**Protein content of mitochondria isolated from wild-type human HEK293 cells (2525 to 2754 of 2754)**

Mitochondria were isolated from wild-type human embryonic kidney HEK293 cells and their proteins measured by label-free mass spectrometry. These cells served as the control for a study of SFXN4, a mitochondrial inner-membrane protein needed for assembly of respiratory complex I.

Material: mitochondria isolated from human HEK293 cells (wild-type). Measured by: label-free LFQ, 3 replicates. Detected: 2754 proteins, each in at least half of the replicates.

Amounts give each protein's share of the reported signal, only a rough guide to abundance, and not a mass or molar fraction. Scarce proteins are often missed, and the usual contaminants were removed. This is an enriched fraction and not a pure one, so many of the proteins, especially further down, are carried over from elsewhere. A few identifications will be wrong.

PIP4P1 (Type 1 phosphatidylinositol 4,5-bisphosphate 4-phosphatase) [Q86T03]: 10 ppm, usual location: late endosome membrane and lysosome; LASP1 (LIM and SH3 domain protein 1) [Q14847]: 9.9 ppm, usual location: cytoplasm and cell cortex; PSEN2 (Presenilin-2) [P49810]: 9.9 ppm, usual location: endoplasmic reticulum and Golgi; CLN3 (Battenin) [Q13286]: 9.9 ppm, usual location: lysosome and late endosome; ALDH1L2 (Mitochondrial 10-formyltetrahydrofolate dehydrogenase) [Q3SY69]: 9.9 ppm, usual location: mitochondrion; INF2 (Inverted formin-2) [Q27J81]: 9.9 ppm, usual location: cytoplasm and perinuclear region; NLGN1/NLGN4Y/NLGN4X/… (Neuroligin-1) [Q8N2Q7]: 9.8 ppm, usual location: cell membrane and postsynaptic density; ATP6V1D (V-type proton ATPase subunit D) [Q9Y5K8]: 9.8 ppm, usual location: membrane and cytoplasmic vesicle; DHX36 (ATP-dependent DNA/RNA helicase DHX36) [Q9H2U1]: 9.8 ppm, usual location: nucleus and cytoplasm; GTF2F1 (General transcription factor IIF subunit 1) [P35269]: 9.7 ppm, usual location: nucleus; DDX18 (ATP-dependent RNA helicase DDX18) [Q9NVP1]: 9.7 ppm, usual location: nucleus and nucleolus; TES (Testin) [Q9UGI8]: 9.7 ppm, usual location: cytoplasm and cell junction.
MYCBP2 (E3 ubiquitin-protein ligase MYCBP2) [O75592]: 9.7 ppm, usual location: nucleus and cell projection; JAG2 (Protein jagged-2) [Q9Y219]: 9.6 ppm, usual location: membrane; YTHDC2 (3'-5' RNA helicase YTHDC2) [Q9H6S0]: 9.6 ppm, usual location: cytoplasm and perinuclear region; CHPT1 (Cholinephosphotransferase 1) [Q8WUD6]: 9.6 ppm, usual location: Golgi; SLIT1 (Slit homolog 1 protein) [O75093]: 9.6 ppm, usual location: secreted; TMEM147 (BOS complex subunit TMEM147) [Q9BVK8]: 9.5 ppm, usual location: endoplasmic reticulum and nucleus; HSPBP1 (Hsp70-binding protein 1) [Q9NZL4]: 9.5 ppm; EXT2 (Exostosin-2) [Q93063]: 9.5 ppm, usual location: Golgi and endoplasmic reticulum; ZNF207 (BUB3-interacting and GLEBS motif-containing protein ZNF207) [O43670]: 9.4 ppm, usual location: nucleus and chromosome; RNF114 (E3 ubiquitin-protein ligase RNF114) [Q9Y508]: 9.4 ppm, usual location: cytoplasm and nucleus; FERMT2 (Fermitin family homolog 2) [Q96AC1]: 9.4 ppm, usual location: cytoplasm and cell cortex; MMGT1 (ER membrane protein complex subunit 5) [Q8N4V1]: 9.4 ppm, usual location: endoplasmic reticulum and Golgi.
C1orf21 (Uncharacterized protein C1orf21) [Q9H246]: 9.4 ppm; PSMB4 (Proteasome subunit beta type-4) [P28070]: 9.3 ppm, usual location: cytoplasm and nucleus; USP5 (Ubiquitin carboxyl-terminal hydrolase 5) [P45974]: 9.3 ppm, usual location: cytoplasm and stress granule; PHF5A (PHD finger-like domain-containing protein 5A) [Q7RTV0]: 9.3 ppm, usual location: nucleus; COPS2 (COP9 signalosome complex subunit 2) [P61201]: 9.2 ppm, usual location: cytoplasm and nucleus; PTPRA (Receptor-type tyrosine-protein phosphatase alpha) [P18433]: 9.2 ppm, usual location: cell membrane and cell junction; GMPS (GMP synthase [glutamine-hydrolyzing]) [P49915]: 9.2 ppm, usual location: cytoplasm and cytosol; SQLE (Squalene monooxygenase) [Q14534]: 9.1 ppm, usual location: microsome membrane and endoplasmic reticulum; POLR2B (DNA-directed RNA polymerase II subunit RPB2) [P30876]: 9.1 ppm, usual location: nucleus; CHAF1B (Chromatin assembly factor 1 subunit B) [Q13112]: 9.1 ppm, usual location: nucleus and cytoplasm; ARV1 (Protein ARV1) [Q9H2C2]: 9.1 ppm, usual location: endoplasmic reticulum; PPTC7 (Protein phosphatase PTC7 homolog) [Q8NI37]: 9.1 ppm, usual location: mitochondrion.
SRSF2/SRSF8 (Serine/arginine-rich splicing factor 2) [Q01130]: 9 ppm, usual location: nucleus and nucleoplasm; GEMIN4 (Gem-associated protein 4) [P57678]: 8.9 ppm, usual location: cytoplasm and nucleus; FAM234A (Protein FAM234A) [Q9H0X4]: 8.9 ppm, usual location: membrane; TTC17 (Tetratricopeptide repeat protein 17) [Q96AE7]: 8.9 ppm, usual location: cytoplasm and cell membrane; PANX1 (Pannexin-1) [Q96RD7]: 8.9 ppm, usual location: cell membrane and endoplasmic reticulum; TTLL12 (Tubulin--tyrosine ligase-like protein 12) [Q14166]: 8.9 ppm, usual location: cytoplasm and midbody; XPO5 (Exportin-5) [Q9HAV4]: 8.9 ppm, usual location: nucleus and cytoplasm; SNX6 (Sorting nexin-6) [Q9UNH7]: 8.9 ppm, usual location: early endosome and early endosome membrane; CLASP2 (CLIP-associating protein 2) [O75122]: 8.8 ppm, usual location: cytoplasm and cytoskeleton; ASCC3 (Activating signal cointegrator 1 complex subunit 3) [Q8N3C0]: 8.8 ppm, usual location: nucleus and cytoplasm; RAB11FIP5 (Rab11 family-interacting protein 5) [Q9BXF6]: 8.8 ppm, usual location: cytoplasm and recycling endosome membrane; EPN2 (Epsin-2) [O95208]: 8.8 ppm, usual location: cytoplasm and cytoplasmic vesicle.
SMCHD1 (Structural maintenance of chromosomes flexible hinge domain-containing protein 1) [A6NHR9]: 8.8 ppm, usual location: chromosome; CD109 (CD109 antigen) [Q6YHK3]: 8.7 ppm, usual location: cell membrane; C2CD2L (Phospholipid transfer protein C2CD2L) [O14523]: 8.7 ppm, usual location: endoplasmic reticulum and cell membrane; ABCB6 (ATP-binding cassette sub-family B member 6) [Q9NP58]: 8.6 ppm, usual location: cell membrane and mitochondrion; C6orf47 (Uncharacterized protein C6orf47) [O95873]: 8.6 ppm; API5 (Apoptosis inhibitor 5) [Q9BZZ5]: 8.6 ppm, usual location: nucleus and cytoplasm; AP3B1 (AP-3 complex subunit beta-1) [O00203]: 8.6 ppm, usual location: cytoplasmic vesicle and clathrin-coated vesicle membrane; TNIK (TRAF2 and NCK-interacting protein kinase) [Q9UKE5]: 8.6 ppm, usual location: nucleus and cytoplasm; XRN2 (5'-3' exoribonuclease 2) [Q9H0D6]: 8.5 ppm, usual location: nucleus and nucleolus; EFHD2 (EF-hand domain-containing protein D2) [Q96C19]: 8.5 ppm, usual location: membrane raft; AP3D1 (AP-3 complex subunit delta-1) [O14617]: 8.5 ppm, usual location: cytoplasm and Golgi; NCS1 (Neuronal calcium sensor 1) [P62166]: 8.5 ppm, usual location: Golgi and postsynaptic density.
CUL7 (Cullin-7) [Q14999]: 8.4 ppm, usual location: cytoplasm and cytoskeleton; TAPT1 (Transmembrane anterior posterior transformation protein 1 homolog) [Q6NXT6]: 8.4 ppm, usual location: cytoplasm and cytoskeleton; ACOT8 (Acyl-coenzyme A thioesterase 8) [O14734]: 8.4 ppm, usual location: peroxisome; ATP13A3 (Polyamine-transporting ATPase 13A3) [Q9H7F0]: 8.4 ppm, usual location: recycling endosome membrane and early endosome membrane; NCEH1 (Neutral cholesterol ester hydrolase 1) [Q6PIU2]: 8.4 ppm, usual location: cell membrane and microsome; BLOC1S2 (Biogenesis of lysosome-related organelles complex 1 subunit 2) [Q6QNY1]: 8.4 ppm, usual location: cytoplasm and cytoskeleton; OSGEPL1 (tRNA N6-adenosine threonylcarbamoyltransferase, mitochondrial) [Q9H4B0]: 8.3 ppm, usual location: mitochondrion; DHRS1 (Dehydrogenase/reductase SDR family member 1) [Q96LJ7]: 8.3 ppm, usual location: endoplasmic reticulum; ATP7A (Copper-transporting ATPase 1) [Q04656]: 8.3 ppm, usual location: Golgi and cell membrane; TOP1MT (DNA topoisomerase I, mitochondrial) [Q969P6]: 8.3 ppm, usual location: mitochondrion; DPY30 (Protein dpy-30 homolog) [Q9C005]: 8.2 ppm, usual location: nucleus and Golgi; PIP4K2A (Phosphatidylinositol 5-phosphate 4-kinase type-2 alpha) [P48426]: 8.1 ppm, usual location: cell membrane and nucleus.
CERS1 (Ceramide synthase 1) [P27544]: 8.1 ppm, usual location: endoplasmic reticulum; UBE2K (Ubiquitin-conjugating enzyme E2 K) [P61086]: 8 ppm, usual location: cytoplasm; INPP5A (Inositol polyphosphate-5-phosphatase A) [Q14642]: 8 ppm, usual location: cell membrane and cell projection; FAM234B (Protein FAM234B) [A2RU67]: 8 ppm, usual location: membrane and Golgi; DTNB (Dystrobrevin beta) [O60941]: 8 ppm, usual location: cytoplasm and postsynaptic density; MYG1 (MYG1 exonuclease) [Q9HB07]: 8 ppm, usual location: nucleus and nucleoplasm; ITSN2 (Intersectin-2) [Q9NZM3]: 8 ppm, usual location: cytoplasm; SYBU (Syntabulin) [Q9NX95]: 7.9 ppm, usual location: cytoplasm and cytoskeleton; TUBB6 (Tubulin beta-6 chain) [Q9BUF5]: 7.9 ppm, usual location: cytoplasm and cytoskeleton; ASCC2 (Activating signal cointegrator 1 complex subunit 2) [Q9H1I8]: 7.9 ppm, usual location: nucleus; MAPRE2 (Microtubule-associated protein RP/EB family member 2) [Q15555]: 7.9 ppm, usual location: cytoplasm and cytoskeleton; RAB2B (Ras-related protein Rab-2B) [Q8WUD1]: 7.8 ppm, usual location: cell membrane and endoplasmic reticulum.
TRMT5 (tRNA (guanine(37)-N(1))-methyltransferase) [Q32P41]: 7.8 ppm, usual location: mitochondrion and nucleus; CHLSN (Protein cholesin) [Q9BRJ6]: 7.8 ppm, usual location: secreted; SLC6A6 (Sodium- and chloride-dependent taurine transporter) [P31641]: 7.7 ppm, usual location: cell membrane; ESRRA (Steroid hormone receptor ERR1) [P11474]: 7.6 ppm, usual location: nucleus and cytoplasm; COPE (Coatomer subunit epsilon) [O14579]: 7.5 ppm, usual location: cytoplasm and Golgi; CD151 (CD151 antigen) [P48509]: 7.5 ppm, usual location: cell membrane; ZFR (Zinc finger RNA-binding protein) [Q96KR1]: 7.5 ppm, usual location: nucleus and cytoplasm; PRKRA (Interferon-inducible double-stranded RNA-dependent protein kinase activator A) [O75569]: 7.5 ppm, usual location: cytoplasm and perinuclear region; SCARF2 (Scavenger receptor class F member 2) [Q96GP6]: 7.5 ppm, usual location: membrane; CLU (Clusterin) [P10909]: 7.4 ppm, usual location: secreted and cytoplasm; AMOTL1 (Angiomotin-like protein 1) [Q8IY63]: 7.4 ppm, usual location: cell junction and tight junction; PGS1 (CDP-diacylglycerol--glycerol-3-phosphate 3-phosphatidyltransferase, mitochondrial) [Q32NB8]: 7.3 ppm, usual location: mitochondrion.
RBM25 (RNA-binding protein 25) [P49756]: 7.3 ppm, usual location: nucleus and cytoplasm; MRM2 (rRNA methyltransferase 2, mitochondrial) [Q9UI43]: 7.3 ppm, usual location: mitochondrion; PHF6 (PHD finger protein 6) [Q8IWS0]: 7.3 ppm, usual location: nucleus and nucleolus; ABCA3 (Phospholipid-transporting ATPase ABCA3) [Q99758]: 7.3 ppm, usual location: endosome and multivesicular body membrane; PRKAA1 (5'-AMP-activated protein kinase catalytic subunit alpha-1) [Q13131]: 7.2 ppm, usual location: cytoplasm and nucleus; PEF1 (Peflin) [Q9UBV8]: 7.2 ppm, usual location: cytoplasm and endoplasmic reticulum; SLC12A9 (Solute carrier family 12 member 9) [Q9BXP2]: 7.2 ppm, usual location: cell membrane and lysosome; OBSL1 (Obscurin-like protein 1) [O75147]: 7.1 ppm, usual location: cytoplasm and cytoskeleton; ZNF326 (DBIRD complex subunit ZNF326) [Q5BKZ1]: 7.1 ppm, usual location: nucleus; RFC3 (Replication factor C subunit 3) [P40938]: 7.1 ppm, usual location: nucleus; CNNM4 (Metal transporter CNNM4) [Q6P4Q7]: 7.1 ppm, usual location: cell membrane; TEX2 (Testis-expressed protein 2) [Q8IWB9]: 7.1 ppm, usual location: endoplasmic reticulum and nucleus.
GPR107 (Protein GPR107) [Q5VW38]: 7.1 ppm, usual location: cell membrane and Golgi; HELLS (Lymphoid-specific helicase) [Q9NRZ9]: 7.1 ppm, usual location: nucleus; CDK5 (Cyclin-dependent kinase 5) [Q00535]: 7 ppm, usual location: cytoplasm and nucleus; LDLR (Low-density lipoprotein receptor) [P01130]: 6.9 ppm, usual location: cell membrane and membrane; TOP3A (DNA topoisomerase 3-alpha) [Q13472]: 6.8 ppm, usual location: mitochondrion; EML4 (Echinoderm microtubule-associated protein-like 4) [Q9HC35]: 6.8 ppm, usual location: cytoplasm and cytoskeleton; CIAPIN1 (Anamorsin) [Q6FI81]: 6.7 ppm, usual location: cytoplasm and nucleus; BYSL (Bystin) [Q13895]: 6.7 ppm, usual location: cytoplasm and nucleus; PLCD3 (1-phosphatidylinositol 4,5-bisphosphate phosphodiesterase delta-3) [Q8N3E9]: 6.7 ppm, usual location: membrane and cytoplasm; FAM174A (Membrane protein FAM174A) [Q8TBP5]: 6.6 ppm, usual location: membrane; PCBD1 (Pterin-4-alpha-carbinolamine dehydratase) [P61457]: 6.6 ppm, usual location: cytoplasm and nucleus; GFPT1 (Glutamine--fructose-6-phosphate aminotransferase [isomerizing] 1) [Q06210]: 6.6 ppm.
GDI1 (Rab GDP dissociation inhibitor alpha) [P31150]: 6.6 ppm, usual location: cytoplasm and Golgi; EXOC6 (Exocyst complex component 6) [Q8TAG9]: 6.4 ppm, usual location: cytoplasm and perinuclear region; BORCS5 (BLOC-1-related complex subunit 5) [Q969J3]: 6.4 ppm, usual location: lysosome; UGCG (Ceramide glucosyltransferase) [Q16739]: 6.4 ppm, usual location: Golgi; DKC1 (H/ACA ribonucleoprotein complex subunit DKC1) [O60832]: 6.3 ppm, usual location: nucleus and nucleolus; VIPAS39 (Spermatogenesis-defective protein 39 homolog) [Q9H9C1]: 6.3 ppm, usual location: cytoplasm and cytoplasmic vesicle; NDFIP2 (NEDD4 family-interacting protein 2) [Q9NV92]: 6.3 ppm, usual location: endosome membrane and Golgi; BUD31 (Protein BUD31 homolog) [P41223]: 6.3 ppm, usual location: nucleus; PTPN11 (Tyrosine-protein phosphatase non-receptor type 11) [Q06124]: 6.3 ppm, usual location: cytoplasm and nucleus; ANTXR1 (Anthrax toxin receptor 1) [Q9H6X2]: 6.2 ppm, usual location: cell membrane and cell projection; ZFYVE27 (Protrudin) [Q5T4F4]: 6.2 ppm, usual location: recycling endosome membrane and endoplasmic reticulum; RPAP3 (RNA polymerase II-associated protein 3) [Q9H6T3]: 6.2 ppm.
TIPRL (TIP41-like protein) [O75663]: 6.1 ppm, usual location: cytoplasm; VPS37B (Vacuolar protein sorting-associated protein 37B) [Q9H9H4]: 6.1 ppm, usual location: late endosome membrane; PRC1 (Protein regulator of cytokinesis 1) [O43663]: 6.1 ppm, usual location: nucleus and cytoplasm; BET1L (BET1-like protein) [Q9NYM9]: 6 ppm, usual location: Golgi; KCTD12 (BTB/POZ domain-containing protein KCTD12) [Q96CX2]: 6 ppm, usual location: presynaptic cell membrane and postsynaptic cell membrane; MSH2 (DNA mismatch repair protein Msh2) [P43246]: 6 ppm, usual location: nucleus and chromosome; SRRT (Serrate RNA effector molecule homolog) [Q9BXP5]: 6 ppm, usual location: nucleus and nucleoplasm; FAM8A1 (Protein FAM8A1) [Q9UBU6]: 6 ppm, usual location: membrane; LTV1 (Protein LTV1 homolog) [Q96GA3]: 6 ppm, usual location: cytoplasm; MEGF8 (Multiple epidermal growth factor-like domains protein 8) [Q7Z7M0]: 5.9 ppm, usual location: membrane; PYM1 (Partner of Y14 and mago) [Q9BRP8]: 5.9 ppm, usual location: cytoplasm and nucleus; FTSJ3 (pre-rRNA 2'-O-ribose RNA methyltransferase FTSJ3) [Q8IY81]: 5.9 ppm, usual location: nucleus and nucleolus.
RBMS1/RBMS3 (RNA-binding motif, single-stranded-interacting protein 1) [P29558]: 5.8 ppm, usual location: nucleus; PGM1 (Phosphoglucomutase-1) [P36871]: 5.8 ppm, usual location: cytoplasm; BAG3 (BAG family molecular chaperone regulator 3) [O95817]: 5.8 ppm, usual location: nucleus and cytoplasm; ATXN2 (Ataxin-2) [Q99700]: 5.7 ppm, usual location: cytoplasm; GTF3C3 (General transcription factor 3C polypeptide 3) [Q9Y5Q9]: 5.7 ppm, usual location: nucleus; PPFIA1 (Liprin-alpha-1) [Q13136]: 5.6 ppm, usual location: cytoplasm and cell cortex; BLVRB (Flavin reductase (NADPH)) [P30043]: 5.6 ppm, usual location: cytoplasm; GAP43 (Neuromodulin) [P17677]: 5.6 ppm, usual location: cell membrane and cell projection; DNAJC16 (DnaJ homolog subfamily C member 16) [Q9Y2G8]: 5.6 ppm, usual location: endoplasmic reticulum; VPS4A (Vacuolar protein sorting-associated protein 4A) [Q9UN37]: 5.5 ppm, usual location: late endosome membrane and midbody; TCF25 (Ribosome quality control complex subunit TCF25) [Q9BQ70]: 5.5 ppm, usual location: nucleus and cytoplasm; CEP72 (Centrosomal protein of 72 kDa) [Q9P209]: 5.5 ppm, usual location: cytoplasm and cytoskeleton.
NRCAM (Neuronal cell adhesion molecule) [Q92823]: 5.5 ppm, usual location: cell membrane and cell projection; ATF6 (Cyclic AMP-dependent transcription factor ATF-6 alpha) [P18850]: 5.5 ppm, usual location: endoplasmic reticulum and Golgi; GPHN (Gephyrin) [Q9NQX3]: 5.5 ppm, usual location: postsynaptic cell membrane and cell membrane; CNOT9 (CCR4-NOT transcription complex subunit 9) [Q92600]: 5.4 ppm, usual location: nucleus and cytoplasm; TNKS1BP1 (182 kDa tankyrase-1-binding protein) [Q9C0C2]: 5.4 ppm, usual location: nucleus and cytoplasm; PCNP (PEST proteolytic signal-containing nuclear protein) [Q8WW12]: 5.3 ppm, usual location: nucleus; OGT (UDP-N-acetylglucosamine--peptide N-acetylglucosaminyltransferase 110 kDa subunit) [O15294]: 5.3 ppm, usual location: nucleus and cytoplasm; EIF4G3 (Eukaryotic translation initiation factor 4 gamma 3) [O43432]: 5.3 ppm; RUFY1 (RUN and FYVE domain-containing protein 1) [Q96T51]: 5.2 ppm, usual location: early endosome membrane; EIF2B1 (Translation initiation factor eIF2B subunit alpha) [Q14232]: 5.2 ppm, usual location: cytoplasm and cytosol; NIBAN1 (Protein Niban 1) [Q9BZQ8]: 5.2 ppm, usual location: cytoplasm and membrane; AASDHPPT (L-aminoadipate-semialdehyde dehydrogenase-phosphopantetheinyl transferase) [Q9NRN7]: 5.2 ppm, usual location: cytoplasm and cytosol.
NAA10 (N-alpha-acetyltransferase 10) [P41227]: 5.1 ppm, usual location: cytoplasm and nucleus; RBM12 (RNA-binding protein 12) [Q9NTZ6]: 5.1 ppm, usual location: nucleus; CLNS1A (Methylosome subunit pICln) [P54105]: 5.1 ppm, usual location: cytoplasm and cytosol; SEPTIN6 (Septin-6) [Q14141]: 5.1 ppm, usual location: cytoplasm and cytoskeleton; BOP1 (Ribosome biogenesis protein BOP1) [Q14137]: 5.1 ppm, usual location: nucleus and nucleolus; SDHAF1 (Succinate dehydrogenase assembly factor 1, mitochondrial) [A6NFY7]: 5.1 ppm, usual location: mitochondrion; KIF2C (Kinesin-like protein KIF2C) [Q99661]: 5 ppm, usual location: cytoplasm and cytoskeleton; MTA2 (Metastasis-associated protein MTA2) [O94776]: 4.9 ppm, usual location: nucleus; HUWE1 (E3 ubiquitin-protein ligase HUWE1) [Q7Z6Z7]: 4.8 ppm, usual location: cytoplasm and nucleus; VPS28 (Vacuolar protein sorting-associated protein 28 homolog) [Q9UK41]: 4.7 ppm, usual location: cell membrane and late endosome membrane; ANTKMT (Adenine nucleotide translocase lysine N-methyltransferase) [Q9BQD7]: 4.7 ppm, usual location: mitochondrion; PDCD2L (Programmed cell death protein 2-like) [Q9BRP1]: 4.6 ppm.
USP19 (Ubiquitin carboxyl-terminal hydrolase 19) [O94966]: 4.6 ppm, usual location: endoplasmic reticulum; SLC38A10 (Solute carrier family 38 member 10) [Q9HBR0]: 4.5 ppm, usual location: membrane; TUBGCP3 (Gamma-tubulin complex component 3) [Q96CW5]: 4.4 ppm, usual location: cytoplasm and cytoskeleton; MAP7D3 (MAP7 domain-containing protein 3) [Q8IWC1]: 4.4 ppm, usual location: cytoplasm and cytoskeleton; TMEM201 (Transmembrane protein 201) [Q5SNT2]: 4.4 ppm, usual location: nucleus and cytoplasm; MCMBP (Mini-chromosome maintenance complex-binding protein) [Q9BTE3]: 4.4 ppm, usual location: nucleus; H6PD (GDH/6PGL endoplasmic bifunctional protein) [O95479]: 4.3 ppm, usual location: endoplasmic reticulum; RAB3GAP1 (Rab3 GTPase-activating protein catalytic subunit) [Q15042]: 4.3 ppm, usual location: cytoplasm and endoplasmic reticulum; PRRC2B (Protein PRRC2B) [Q5JSZ5]: 4.3 ppm; RABL6 (Rab-like protein 6) [Q3YEC7]: 4.2 ppm, usual location: cytoplasm and nucleus; LRRFIP2 (Leucine-rich repeat flightless-interacting protein 2) [Q9Y608]: 4.2 ppm; SNW1 (SNW domain-containing protein 1) [Q13573]: 4.2 ppm, usual location: nucleus.
EDIL3 (EGF-like repeat and discoidin I-like domain-containing protein 3) [O43854]: 4.1 ppm, usual location: secreted; ARSA (Arylsulfatase A) [P15289]: 4.1 ppm, usual location: endoplasmic reticulum and lysosome; FANCI (Fanconi anemia group I protein) [Q9NVI1]: 4.1 ppm, usual location: nucleus and cytoplasm; DUS2 (tRNA-dihydrouridine(20) synthase [NAD(P)+]-like) [Q9NX74]: 4.1 ppm, usual location: cytoplasm and endoplasmic reticulum; WNK1 (Serine/threonine-protein kinase WNK1) [Q9H4A3]: 4.1 ppm, usual location: cytoplasm and nucleus; CHPF2 (Chondroitin sulfate glucuronyltransferase) [Q9P2E5]: 4 ppm, usual location: Golgi; KDELR1/KDELR2 (ER lumen protein-retaining receptor 1) [P24390]: 4 ppm, usual location: Golgi and cytoplasmic vesicle; S100A13 (Protein S100-A13) [Q99584]: 4 ppm, usual location: cytoplasm and secreted; KIAA1191 (Putative monooxygenase p33MONOX) [Q96A73]: 4 ppm, usual location: cytoplasm; NRN1 (Neuritin) [Q9NPD7]: 3.9 ppm, usual location: cell membrane and synapse; DCUN1D5 (DCN1-like protein 5) [Q9BTE7]: 3.8 ppm, usual location: nucleus and cytoplasm; BOD1 (Biorientation of chromosomes in cell division protein 1) [Q96IK1]: 3.7 ppm, usual location: cytoplasm and cytoskeleton.
VPS51 (Vacuolar protein sorting-associated protein 51 homolog) [Q9UID3]: 3.7 ppm, usual location: Golgi and recycling endosome; RANBP6 (Ran-binding protein 6) [O60518]: 3.7 ppm, usual location: cytoplasm and nucleus; PEX1 (Peroxisomal ATPase PEX1) [O43933]: 3.6 ppm, usual location: cytoplasm and cytosol; TAOK2 (Serine/threonine-protein kinase TAO2) [Q9UL54]: 3.4 ppm, usual location: cytoplasmic vesicle membrane and cytoplasm; BAZ1A (Bromodomain adjacent to zinc finger domain protein 1A) [Q9NRL2]: 3.4 ppm, usual location: nucleus; SORBS1 (Sorbin and SH3 domain-containing protein 1) [Q9BX66]: 3.4 ppm, usual location: cell junction and adherens junction; ARRB2 (Beta-arrestin-2) [P32121]: 3.4 ppm, usual location: cytoplasm and nucleus; CNNM2 (Metal transporter CNNM2) [Q9H8M5]: 3.3 ppm, usual location: cell membrane; NMD3 (60S ribosomal export protein NMD3) [Q96D46]: 3.2 ppm, usual location: cytoplasm and nucleus; ADIPOR1 (Adiponectin receptor protein 1) [Q96A54]: 3.1 ppm, usual location: cell membrane; PIGA (Phosphatidylinositol N-acetylglucosaminyltransferase subunit A) [P37287]: 3.1 ppm, usual location: endoplasmic reticulum; SHISA2 (Protein shisa-2 homolog) [Q6UWI4]: 3 ppm, usual location: endoplasmic reticulum.
NIFK (MKI67 FHA domain-interacting nucleolar phosphoprotein) [Q9BYG3]: 3 ppm, usual location: nucleus and nucleolus; EPHA3 (Ephrin type-A receptor 3) [P29320]: 2.9 ppm, usual location: cell membrane and secreted; PRPF6 (Pre-mRNA-processing factor 6) [O94906]: 2.9 ppm, usual location: nucleus and nucleoplasm; POM121/POM121C (Nuclear envelope pore membrane protein POM 121) [Q96HA1]: 2.9 ppm, usual location: nucleus and nuclear pore complex; PDE3B (cGMP-inhibited 3',5'-cyclic phosphodiesterase 3B) [Q13370]: 2.8 ppm, usual location: membrane; KRI1 (Protein KRI1 homolog) [Q8N9T8]: 2.8 ppm; STAU2 (Double-stranded RNA-binding protein Staufen homolog 2) [Q9NUL3]: 2.7 ppm, usual location: cytoplasm and nucleus; ARHGEF1 (Rho guanine nucleotide exchange factor 1) [Q92888]: 2.5 ppm, usual location: cytoplasm and membrane; KIFC1 (Kinesin-like protein KIFC1) [Q9BW19]: 2.5 ppm, usual location: nucleus and cytoplasm; BLTP2 (Bridge-like lipid transfer protein family member 2) [Q14667]: 2.4 ppm, usual location: cell membrane and endoplasmic reticulum; ZDHHC6 (Palmitoyltransferase ZDHHC6) [Q9H6R6]: 2 ppm, usual location: endoplasmic reticulum; SPAG5 (Sperm-associated antigen 5) [Q96R06]: 1.9 ppm, usual location: cytoplasm and cytoskeleton.
AKAP5 (A-kinase anchor protein 5) [P24588]: 1.2 ppm, usual location: postsynaptic recycling endosome membrane and cell projection; ZC3H4 (Zinc finger CCCH domain-containing protein 4) [Q9UPT8]: 0.96 ppm, usual location: chromosome.